# Streptomyces coelicolor Non-heme chloroperoxidase (Chloride peroxidase) (SCO0465)

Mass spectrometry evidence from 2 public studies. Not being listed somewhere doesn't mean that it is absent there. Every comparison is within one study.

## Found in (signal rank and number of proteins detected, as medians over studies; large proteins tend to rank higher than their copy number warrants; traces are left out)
- cultured cells  no. 540 of 2000 (2 studies, 240 to 840)

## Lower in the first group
- strain 2H1I vs wild type, in Streptomyces coelicolor colonies grown on SFM agar: 8.3x (n=3)
- strain 9H1A vs wild type, in Streptomyces coelicolor colonies grown on SFM agar: 5.4x (n=3)